== Proteome of sorted blood reticulocytes from wild-type control mice (Mus musculus) (1 to 285 of 1997) ==

Reticulocytes, the young red blood cells that have just lost their nucleus, were sorted from the blood of wild-type mice. These mice served as controls for an erythroid-specific Maea knockout. Reticulocytes still carry ribosomes, translation factors and some organelles, which they remove as they mature into red blood cells.

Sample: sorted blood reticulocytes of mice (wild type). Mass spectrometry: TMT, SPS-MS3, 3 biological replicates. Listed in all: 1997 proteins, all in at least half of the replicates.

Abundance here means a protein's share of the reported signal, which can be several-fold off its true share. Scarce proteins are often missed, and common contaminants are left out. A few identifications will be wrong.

1. Hbb-b1 – Hemoglobin subunit beta-1 [P02088]; 24000 ppm
2. Hba-a1 – Alpha globin 1 [Q91VB8]; 20000 ppm
3. Sptb – Spectrin beta chain [Q3UGX2]; 10000 ppm
4. Spta1 – Spectrin alpha chain, erythrocytic 1 [P08032]; 9700 ppm
5. Hbb-bs – Beta-globin [A8DUK4]; 9700 ppm
6. Eef2 – Elongation factor 2 [P58252]; 9300 ppm
7. Hbz – Hemoglobin subunit zeta [P06467]; 8200 ppm
8. Tfrc – Transferrin receptor protein 1 [Q62351]; 7000 ppm
9. Ank1 – Ankyrin-1 [G8JL84]; 6500 ppm
10. Eef1a1 – Elongation factor 1-alpha 1 [P10126]; 6200 ppm
11. Tln1 – Talin-1 [P26039]; 5800 ppm
12. Ube2o – (E3-independent) E2 ubiquitin-conjugating enzyme UBE2O [Q6ZPJ3]; 5700 ppm
13. Cltc – Clathrin heavy chain [Q5SXR6]; 5600 ppm
14. Hspa8 – Heat shock cognate 71 kDa protein [P63017]; 5200 ppm
15. Eef1a2 – Elongation factor 1-alpha 2 [P62631]; 4900 ppm
16. Mthfd1 – C-1-tetrahydrofolate synthase, cytoplasmic [Q922D8]; 4300 ppm
17. Eif3a – Eukaryotic translation initiation factor 3 subunit A [P23116]; 4100 ppm
18. Eprs1 – Bifunctional glutamate/proline--tRNA ligase [Q8CGC7]; 3900 ppm
19. Hsp90aa1 – Heat shock protein HSP 90-alpha [P07901]; 3700 ppm
20. Rpl3 – Large ribosomal subunit protein uL3 [P27659]; 3700 ppm
21. Ca2 – Carbonic anhydrase 2 [P00920]; 3500 ppm
22. Cat – Catalase [P24270]; 3500 ppm
23. Atp5f1a – ATP synthase F(1) complex subunit alpha, mitochondrial [Q03265]; 3400 ppm
24. Slc4a1 – Band 3 anion transport protein [P04919]; 3400 ppm
25. Eef1g – Elongation factor 1-gamma [Q9D8N0]; 3300 ppm
26. Xpo7 – Exportin-7 [A0A2I3BQV5]; 3300 ppm
27. Vars1 – Valine--tRNA ligase [Q9Z1Q9]; 3300 ppm
28. Epb41 – Protein 4.1 [A2A841]; 3100 ppm
29. Iars1 – Isoleucine--tRNA ligase, cytoplasmic [Q8BU30]; 3000 ppm
30. Pabpc1 – Polyadenylate-binding protein 1 [P29341]; 2900 ppm
31. Rpl7 – Large ribosomal subunit protein uL30 [P14148]; 2900 ppm
32. Rnf213 – E3 ubiquitin-protein ligase RNF213 [E9Q555]; 2900 ppm
33. Rpl6 – Large ribosomal subunit protein eL6 [P47911]; 2900 ppm
34. Pa2g4 – Proliferation-associated protein 2G4 [P50580]; 2900 ppm
35. Cct8 – T-complex protein 1 subunit theta [P42932]; 2700 ppm
36. Rps3 – Small ribosomal subunit protein uS3 [P62908]; 2700 ppm
37. Psmd2 – 26S proteasome non-ATPase regulatory subunit 2 [Q8VDM4]; 2700 ppm
38. Ap1b1 – AP-1 complex subunit beta-1 [O35643]; 2600 ppm
39. Stip1 – Stress-induced-phosphoprotein 1 [Q60864]; 2600 ppm
40. Hspa5 – Endoplasmic reticulum chaperone BiP [P20029]; 2500 ppm
41. Cad – Multifunctional protein CAD [B2RQC6]; 2500 ppm
42. Mdh2 – Malate dehydrogenase, mitochondrial [P08249]; 2500 ppm
43. Blvrb – Flavin reductase (NADPH) [Q923D2]; 2500 ppm
44. Tf – Serotransferrin [Q921I1]; 2500 ppm
45. Prdx2 – Peroxiredoxin-2 [Q61171]; 2500 ppm
46. Fasn – Fatty acid synthase [P19096]; 2500 ppm
47. Gapdh – Glyceraldehyde-3-phosphate dehydrogenase [A0A0A0MQF6]; 2400 ppm
48. Ubr4 – E3 ubiquitin-protein ligase UBR4 [A2AN08]; 2400 ppm
49. Rpl24 – Large ribosomal subunit protein eL24 [Q8BP67]; 2400 ppm
50. Epb42 – Protein 4.2 [P49222]; 2400 ppm
51. Hspd1 – 60 kDa heat shock protein, mitochondrial [P63038]; 2400 ppm
52. Hspa4 – Heat shock 70 kDa protein 4 [Q3U2G2]; 2400 ppm
53. Uba1 – Ubiquitin-like modifier-activating enzyme 1 [Q02053]; 2400 ppm
54. Rps3a – Small ribosomal subunit protein eS1 [P97351]; 2300 ppm
55. Rpsa – Small ribosomal subunit protein uS2 [P14206]; 2300 ppm
56. Eif3b – Eukaryotic translation initiation factor 3 subunit B [Q8JZQ9]; 2300 ppm
57. Serbp1 – SERPINE1 mRNA-binding protein 1 [Q9CY58]; 2300 ppm
58. Rpl7a – Large ribosomal subunit protein eL8 [P12970]; 2300 ppm
59. Cct5 – T-complex protein 1 subunit epsilon [P80316]; 2200 ppm
60. Hmbs – Porphobilinogen deaminase [P22907]; 2200 ppm
61. Rps2 – Small ribosomal subunit protein uS5 [P25444]; 2200 ppm
62. Rplp0 – Large ribosomal subunit protein uL10 [P14869]; 2200 ppm
63. Tuba4a – Tubulin alpha chain [A0A0A0MQA5]; 2200 ppm
64. Cct4 – T-complex protein 1 subunit delta [P80315]; 2200 ppm
65. Lars1 – Leucine--tRNA ligase, cytoplasmic [Q8BMJ2]; 2200 ppm
66. Vcl – Vinculin [Q64727]; 2200 ppm
67. Pklr – Pyruvate kinase [G3X925]; 2200 ppm
68. Rpl10a – Ribosomal protein [Q5XJF6]; 2200 ppm
69. Usp9x – Ubiquitin carboxyl-terminal hydrolase 9X [P70398]; 2200 ppm
70. Hars1 – Histidine--tRNA ligase, cytoplasmic [Q61035]; 2200 ppm
71. Cct2 – T-complex protein 1 subunit beta [P80314]; 2100 ppm
72. Apeh – Acylamino-acid-releasing enzyme [Q8R146]; 2100 ppm
73. Eif4g1 – Eukaryotic translation initiation factor 4 gamma 1 [Q6NZJ6]; 2100 ppm
74. Aars1 – Alanine--tRNA ligase, cytoplasmic [Q8BGQ7]; 2100 ppm
75. Vcp – Transitional endoplasmic reticulum ATPase [Q01853]; 2100 ppm
76. Rpl21 – Large ribosomal subunit protein eL21 [O09167]; 2100 ppm
77. Rpl4 – Large ribosomal subunit protein uL4 [Q9D8E6]; 2100 ppm
78. Rack1 – Small ribosomal subunit protein RACK1 [P68040]; 2000 ppm
79. Cct7 – T-complex protein 1 subunit eta [P80313]; 2000 ppm
80. Eif2s1 – Eukaryotic translation initiation factor 2 subunit 1 [Q6ZWX6]; 2000 ppm
81. Nt5c3a – Cytosolic 5'-nucleotidase 3A [Q9D020]; 2000 ppm
82. Psmd1 – 26S proteasome non-ATPase regulatory subunit 1 [Q3TXS7]; 2000 ppm
83. Fech – Ferrochelatase, mitochondrial [P22315]; 2000 ppm
84. Gapvd1 – GTPase-activating protein and VPS9 domain-containing protein 1 [Q6PAR5]; 2000 ppm
85. Ap2a1 – AP-2 complex subunit alpha-1 [P17426]; 2000 ppm
86. Abcf1 – ATP-binding cassette sub-family F member 1 [Q6P542]; 2000 ppm
87. Rpl23a – Large ribosomal subunit protein uL23 [P62751]; 1900 ppm
88. Rpl30 – Large ribosomal subunit protein eL30 [P62889]; 1900 ppm
89. Tcp1 – T-complex protein 1 subunit alpha [P11983]; 1900 ppm
90. Vdac1 – Non-selective voltage-gated ion channel VDAC1 [Q60932]; 1900 ppm
91. Rps16 – Small ribosomal subunit protein uS9 [P14131]; 1900 ppm
92. Rps4x – Small ribosomal subunit protein eS4 [P62702]; 1900 ppm
93. Rpl5 – Large ribosomal subunit protein uL18 [P47962]; 1900 ppm
94. Flna – Filamin-A [Q8BTM8]; 1900 ppm
95. Mpp1 – 55 kDa erythrocyte membrane protein [P70290]; 1900 ppm
96. Pabpc4 – Polyadenylate-binding protein [Q6PHQ9]; 1800 ppm
97. Rpl29 – Large ribosomal subunit protein eL29 [P47915]; 1800 ppm
98. Hectd4 – HECT domain E3 ubiquitin protein ligase 4 [E9Q2E4]; 1800 ppm
99. Nars1 – Asparagine--tRNA ligase, cytoplasmic [Q8BP47]; 1800 ppm
100. Rpl8 – Large ribosomal subunit protein uL2 [P62918]; 1800 ppm
101. Selenbp1 – Methanethiol oxidase [P17563]; 1800 ppm
102. Rpl9 – Large ribosomal subunit protein uL6 [P51410]; 1800 ppm
103. Gm45713 – 60S ribosomal protein L13a [A0A1B0GS68]; 1800 ppm
104. Aldoa – Fructose-bisphosphate aldolase [A6ZI44]; 1800 ppm
105. Add2 – Beta-adducin [Q9QYB8]; 1800 ppm
106. Eif3l – Eukaryotic translation initiation factor 3 subunit L [Q8QZY1]; 1800 ppm
107. Dars1 – Aspartate--tRNA ligase, cytoplasmic [Q922B2]; 1800 ppm
108. Ywhae – 14-3-3 protein epsilon [P62259]; 1800 ppm
109. Psmc3 – 26S proteasome regulatory subunit 6A [O88685]; 1800 ppm
110. Gpx1 – Glutathione peroxidase 1 [P11352]; 1800 ppm
111. Usp15 – Ubiquitin carboxyl-terminal hydrolase 15 [Q8R5H1]; 1700 ppm
112. Eif3j2 – Eukaryotic translation initiation factor 3 subunit J-B [Q66JS6]; 1700 ppm
113. Eif3c – Eukaryotic translation initiation factor 3 subunit C [Q8R1B4]; 1700 ppm
114. Eif5b – Eukaryotic translation initiation factor 5B [Q05D44]; 1700 ppm
115. Eef1d – Elongation factor 1-delta [F6ZFU0]; 1700 ppm
116. Rpl27 – Large ribosomal subunit protein eL27 [P61358]; 1700 ppm
117. Tpp2 – Tripeptidyl-peptidase 2 [Q64514]; 1700 ppm
118. Rangap1 – Ran GTPase-activating protein 1 [P46061]; 1700 ppm
119. Hsph1 – Heat shock protein 105 kDa [Q61699]; 1700 ppm
120. Ca1 – Carbonic anhydrase 1 [P13634]; 1700 ppm
121. Rnf123 – E3 ubiquitin-protein ligase RNF123 [Q5XPI3]; 1700 ppm
122. Eif5a – Eukaryotic translation initiation factor 5A-1 [P63242]; 1700 ppm
123. Atp5f1b – ATP synthase F(1) complex catalytic subunit beta, mitochondrial [P56480]; 1700 ppm
124. Rps9 – Small ribosomal subunit protein uS4 [Q6ZWN5]; 1700 ppm
125. Cct3 – T-complex protein 1 subunit gamma [P80318]; 1700 ppm
126. Pnp – Purine nucleoside phosphorylase [Q543K9]; 1600 ppm
127. Alad – Delta-aminolevulinic acid dehydratase [P10518]; 1600 ppm
128. Smc2 – Structural maintenance of chromosomes protein 2 [Q8CG48]; 1600 ppm
129. Dnm2 – Dynamin-2 [P39054]; 1600 ppm
130. Eif5 – Eukaryotic translation initiation factor 5 [P59325]; 1600 ppm
131. Gda – Guanine deaminase [Q9R111]; 1600 ppm
132. Eif4b – Eukaryotic translation initiation factor 4B [Q8BGD9]; 1600 ppm
133. Rpl28 – Large ribosomal subunit protein eL28 [P41105]; 1600 ppm
134. Park7 – Parkinson disease protein 7 homolog [Q99LX0]; 1600 ppm
135. Capn1 – Calpain-1 catalytic subunit [O35350]; 1600 ppm
136. Eif3i – Eukaryotic translation initiation factor 3 subunit I [Q9QZD9]; 1600 ppm
137. Rpl14 – Large ribosomal subunit protein eL14 [Q9CR57]; 1600 ppm
138. Cpox – Oxygen-dependent coproporphyrinogen-III oxidase, mitochondrial [P36552]; 1500 ppm
139. Rps10 – Small ribosomal subunit protein eS10 [P63325]; 1500 ppm
140. Myh9 – Myosin-9 [Q8VDD5]; 1500 ppm
141. Bpgm – Bisphosphoglycerate mutase [P15327]; 1500 ppm
142. Abce1 – ATP-binding cassette sub-family E member 1 [P61222]; 1500 ppm
143. Ncapd2 – Condensin complex subunit 1 [A0A0R4J0H7]; 1500 ppm
144. Vdac2 – Non-selective voltage-gated ion channel VDAC2 [Q60930]; 1500 ppm
145. Eif2s2 – Eukaryotic translation initiation factor 2 subunit 2 [Q99L45]; 1500 ppm
146. Rps19 – Small ribosomal subunit protein eS19 [Q9CZX8]; 1500 ppm
147. Ipo5 – Importin-5 [Q8BKC5]; 1500 ppm
148. Gcn1 – Stalled ribosome sensor GCN1 [E9PVA8]; 1500 ppm
149. Ldha – L-lactate dehydrogenase [A0A1B0GSX0]; 1500 ppm
150. Hsp90b1 – Endoplasmin [P08113]; 1500 ppm
151. Psmd13 – 26S proteasome non-ATPase regulatory subunit 13 [Q9WVJ2]; 1500 ppm
152. Snca – Alpha-synuclein [O55042]; 1500 ppm
153. Rps13 – Small ribosomal subunit protein uS15 [P62301]; 1500 ppm
154. Ap2a2 – AP-2 complex subunit alpha-2 [P17427]; 1500 ppm
155. Pitrm1 – Presequence protease, mitochondrial [Q8K411]; 1400 ppm
156. Urod – Uroporphyrinogen decarboxylase [P70697]; 1400 ppm
157. Vps13c – Intermembrane lipid transfer protein VPS13C [Q8BX70]; 1400 ppm
158. Ppia – Peptidyl-prolyl cis-trans isomerase A [P17742]; 1400 ppm
159. Psmd3 – 26S proteasome non-ATPase regulatory subunit 3 [P14685]; 1400 ppm
160. Yars – Tyrosine--tRNA ligase [A2A7S7]; 1400 ppm
161. Blmh – Bleomycin hydrolase [Q8R016]; 1400 ppm
162. Rps24 – Small ribosomal subunit protein eS24 [P62849]; 1400 ppm
163. Cand1 – Cullin-associated NEDD8-dissociated protein 1 [Q6ZQ38]; 1400 ppm
164. Add1 – Alpha-adducin [F8WGR0]; 1400 ppm
165. Aldh1a7 – Aldehyde dehydrogenase, cytosolic 1 [O35945]; 1400 ppm
166. Got2 – Aspartate aminotransferase, mitochondrial [P05202]; 1400 ppm
167. Pdcd6ip – Programmed cell death 6-interacting protein [Q9WU78]; 1400 ppm
168. Mars1 – Methionine--tRNA ligase, cytoplasmic [E9QB02]; 1400 ppm
169. Nsf – Vesicle-fusing ATPase [P46460]; 1400 ppm
170. Psmc2 – 26S proteasome AAA-ATPase subunit RPT1 [Q8BVQ9]; 1300 ppm
171. Eif3e – Eukaryotic translation initiation factor 3 subunit E [P60229]; 1300 ppm
172. Kpnb1 – Importin subunit beta-1 [P70168]; 1300 ppm
173. Ywhah – 14-3-3 protein eta [P68510]; 1300 ppm
174. Eif3d – Eukaryotic translation initiation factor 3 subunit D [O70194]; 1300 ppm
175. Ddx1 – ATP-dependent RNA helicase DDX1 [Q91VR5]; 1300 ppm
176. Eno1 – Alpha-enolase [P17182]; 1300 ppm
177. Hspe1 – 10 kDa heat shock protein, mitochondrial [Q64433]; 1300 ppm
178. Eif2s3y – Eukaryotic translation initiation factor 2 subunit 3, Y-linked [Q9Z0N2]; 1300 ppm
179. Kars – Lysine--tRNA ligase [Q8R2P8]; 1300 ppm
180. Pnp2 – Purine nucleoside phosphorylase [Q9D8C9]; 1300 ppm
181. Rpl18 – Large ribosomal subunit protein eL18 [P35980]; 1300 ppm
182. Aldh9a1 – 4-trimethylaminobutyraldehyde dehydrogenase [Q9JLJ2]; 1300 ppm
183. Ruvbl1 – RuvB-like 1 [P60122]; 1300 ppm
184. Gdi2 – Rab GDP dissociation inhibitor beta [Q61598]; 1300 ppm
185. Ppp6r3 – Serine/threonine-protein phosphatase 6 regulatory subunit 3 [G5E8R4]; 1300 ppm
186. Nap1l1 – Nucleosome assembly protein 1-like 1 [P28656]; 1300 ppm
187. Rdx – Radixin [A0A5F8MPB9]; 1300 ppm
188. Hsp90ab1 – Heat shock protein HSP 90-beta [P11499]; 1300 ppm
189. Atic – Bifunctional purine biosynthesis protein ATIC [Q9CWJ9]; 1300 ppm
190. Ddb1 – DNA damage-binding protein 1 [Q3U1J4]; 1300 ppm
191. Rpl31 – Large ribosomal subunit protein eL31 [P62900]; 1200 ppm
192. Rps12 – 40S ribosomal protein S12 [A0A1W2P7A1]; 1200 ppm
193. Calr – Calreticulin [P14211]; 1200 ppm
194. Ahcy – Adenosylhomocysteinase [P50247]; 1200 ppm
195. Herc1 – HECT and RLD domain-containing E3 ubiquitin protein ligase family member 1 [E9PZP8]; 1200 ppm
196. Fermt3 – Fermitin family homolog 3 [Q8K1B8]; 1200 ppm
197. Ap2m1 – AP-2 complex subunit mu [P84091]; 1200 ppm
198. Sars – Seryl-tRNA synthetase [Q8C483]; 1200 ppm
199. Gart – Trifunctional purine biosynthetic protein adenosine-3 [Q64737]; 1200 ppm
200. Psmc1 – 26S proteasome regulatory subunit 4 [P62192]; 1200 ppm
201. Psmd11 – 26S proteasome non-ATPase regulatory subunit 11 [Q8BG32]; 1200 ppm
202. Rps25 – Small ribosomal subunit protein eS25 [P62852]; 1200 ppm
203. Psmc4 – 26S proteasome regulatory subunit 6B [P54775]; 1200 ppm
204. Rpl11 – Large ribosomal subunit protein uL5 [Q9CXW4]; 1200 ppm
205. Ube2h – Ubiquitin-conjugating enzyme E2 H [P62257]; 1200 ppm
206. Xpnpep1 – Xaa-Pro aminopeptidase 1 [Q3UE92]; 1200 ppm
207. Pacsin2 – Protein kinase C and casein kinase substrate in neurons protein 2 [Q9WVE8]; 1200 ppm
208. Steap3 – Metalloreductase STEAP3 [E9QN92]; 1200 ppm
209. Gm20390 – Nucleoside diphosphate kinase [E9PZF0]; 1200 ppm
210. Ola1 – Obg-like ATPase 1 [Q9CZ30]; 1200 ppm
211. Hspa9 – Stress-70 protein, mitochondrial [P38647]; 1200 ppm
212. Tubb4b – Tubulin beta-4B chain [P68372]; 1200 ppm
213. Pgk1 – Phosphoglycerate kinase 1 [P09411]; 1200 ppm
214. Tkt – Transketolase [P40142]; 1200 ppm
215. Prdx3 – Thioredoxin-dependent peroxide reductase, mitochondrial [P20108]; 1100 ppm
216. Ran – GTP-binding nuclear protein Ran [P62827]; 1100 ppm
217. Cct6a – T-complex protein 1 subunit zeta [P80317]; 1100 ppm
218. Rps6 – Small ribosomal subunit protein eS6 [P62754]; 1100 ppm
219. Etf1 – Eukaryotic peptide chain release factor subunit 1 [Q8BWY3]; 1100 ppm
220. Rps7 – Small ribosomal subunit protein eS7 [P62082]; 1100 ppm
221. Phb2 – Prohibitin-2 [O35129]; 1100 ppm
222. Pck2 – Phosphoenolpyruvate carboxykinase (GTP) [A0A0R4J0G0]; 1100 ppm
223. Glo1 – Lactoylglutathione lyase [Q9CPU0]; 1100 ppm
224. Rsad2 – S-adenosylmethionine-dependent nucleotide dehydratase RSAD2 [Q8CBB9]; 1100 ppm
225. Paics – Bifunctional phosphoribosylaminoimidazole carboxylase/phosphoribosylaminoimidazole succinocarboxamide synthetase [Q9DCL9]; 1100 ppm
226. Naa15 – N-alpha-acetyltransferase 15, NatA auxiliary subunit [G3X8Y3]; 1100 ppm
227. Metap2 – Methionine aminopeptidase 2 [Q3UI33]; 1100 ppm
228. Ywhab – 14-3-3 protein beta/alpha [Q9CQV8]; 1100 ppm
229. Prdx6 – Peroxiredoxin-6 [Q6GT24]; 1100 ppm
230. Usp5 – Ubiquitin carboxyl-terminal hydrolase 5 [P56399]; 1100 ppm
231. Tgm2 – Protein-glutamine gamma-glutamyltransferase 2 [P21981]; 1100 ppm
232. Gdi1 – Rab GDP dissociation inhibitor alpha [P50396]; 1100 ppm
233. Rpl17 – Large ribosomal subunit protein uL22 [Q9CPR4]; 1100 ppm
234. Pcbp2 – Poly(rC)-binding protein 2 [Q61990]; 1100 ppm
235. Cfl1 – Cofilin-1 [P18760]; 1100 ppm
236. Psme1 – Proteasome activator complex subunit 1 [P97371]; 1100 ppm
237. Slc25a4 – ADP/ATP translocase 1 [P48962]; 1100 ppm
238. Gspt1 – Eukaryotic peptide chain release factor GTP-binding subunit ERF3A [Q8R050]; 1100 ppm
239. Dmtn – Dematin [Q9WV69]; 1100 ppm
240. Blvra – Biliverdin reductase A [Q9CY64]; 1000 ppm
241. Ctps1 – CTP synthase 1 [P70698]; 1000 ppm
242. Adsl – Adenylosuccinate lyase [P54822]; 1000 ppm
243. Usp14 – Ubiquitin carboxyl-terminal hydrolase 14 [Q9JMA1]; 1000 ppm
244. Cap1 – Adenylyl cyclase-associated protein 1 [P40124]; 1000 ppm
245. Eef1b – Elongation factor 1-beta [O70251]; 1000 ppm
246. Ppid – Peptidyl-prolyl cis-trans isomerase D [Q9CR16]; 1000 ppm
247. Larp1 – La-related protein 1 [Z4YJT3]; 1000 ppm
248. Ide – Insulin-degrading enzyme [F6RPJ9]; 1000 ppm
249. Rrm1 – Ribonucleoside-diphosphate reductase large subunit [P07742]; 1000 ppm
250. Farsa – Phenylalanine--tRNA ligase alpha subunit [Q8C0C7]; 1000 ppm
251. Ube2l6 – Ubiquitin/ISG15-conjugating enzyme E2 L6 [Q9QZU9]; 1000 ppm
252. Glod4 – Glyoxalase domain-containing protein 4 [Q9CPV4]; 1000 ppm
253. Psmc5 – 26S proteasome regulatory subunit 8 [P62196]; 1000 ppm
254. Rpl13 – Large ribosomal subunit protein eL13 [P47963]; 1000 ppm
255. Ap2b1 – AP-2 complex subunit beta [Q9DBG3]; 1000 ppm
256. Ahsp – Alpha-hemoglobin-stabilizing protein [Q9CY02]; 1000 ppm
257. Stmn1 – Stathmin [P54227]; 1000 ppm
258. Psmc6 – 26S proteasome regulatory subunit 10B [P62334]; 1000 ppm
259. Nudc – Nuclear migration protein nudC [O35685]; 1000 ppm
260. Atp6v1a – V-type proton ATPase catalytic subunit A [P50516]; 1000 ppm
261. Atp5f1c – ATP synthase F(1) complex subunit gamma, mitochondrial [Q91VR2]; 990 ppm
262. Ipo9 – Importin-9 [Q91YE6]; 990 ppm
263. Ywhag – 14-3-3 protein gamma [P61982]; 990 ppm
264. Pdap1 – 28 kDa heat- and acid-stable phosphoprotein [Q3UHX2]; 990 ppm
265. Pcmt1 – Protein-L-isoaspartate O-methyltransferase [E0CYV0]; 980 ppm
266. Prps1 – Ribose-phosphate pyrophosphokinase 1 [Q9D7G0]; 980 ppm
267. Eif2a – Eukaryotic translation initiation factor 2A [Q8BJW6]; 980 ppm
268. Rpl12 – Large ribosomal subunit protein uL11 [P35979]; 980 ppm
269. Psma7 – Proteasome subunit alpha type-7 [Q9Z2U0]; 970 ppm
270. Prxl2a – Peroxiredoxin-like 2 activated in M-CSF stimulated monocytes [Q3U125]; 970 ppm
271. Rps18-ps5 – 40S ribosomal protein S18 [A0A1Y7VKY1]; 970 ppm
272. Arpc2 – Actin-related protein 2/3 complex subunit 2 [Q9CVB6]; 970 ppm
273. Eif3h – Eukaryotic translation initiation factor 3 subunit H [Q91WK2]; 970 ppm
274. Pgp – Glycerol-3-phosphate phosphatase [Q8CHP8]; 970 ppm
275. Cdc37 – Hsp90 co-chaperone Cdc37 [Q61081]; 970 ppm
276. Xpo1 – Exportin-1 [Q6P5F9]; 960 ppm
277. Dnajb4 – DnaJ homolog subfamily B member 4 [Q9D832]; 960 ppm
278. Ogdh – 2-oxoglutarate dehydrogenase complex component E1 [Q60597]; 960 ppm
279. Psma6 – Proteasome subunit alpha type-6 [Q9QUM9]; 950 ppm
280. Rpl10 – Large ribosomal subunit protein uL16 [Q6ZWV3]; 950 ppm
281. Akr1a1 – Aldo-keto reductase family 1 member A1 [Q9JII6]; 940 ppm
282. Gclm – Glutamate--cysteine ligase regulatory subunit [O09172]; 940 ppm
283. Tpi1 – Triosephosphate isomerase [P17751]; 940 ppm
284. Hprt1 – Hypoxanthine-guanine phosphoribosyltransferase [P00493]; 940 ppm
285. Tars1 – Threonine--tRNA ligase 1, cytoplasmic [Q9D0R2]; 930 ppm

Hemoglobin chains lead the list, followed by red-cell membrane skeleton proteins: spectrin, ankyrin-1, band 3, protein 4.1 and protein 4.2. Many translation factors, aminoacyl-tRNA synthetases and ribosomal proteins are also abundant, along with the transferrin receptor. These fit a cell that is still making hemoglobin and has not yet cleared its ribosomes.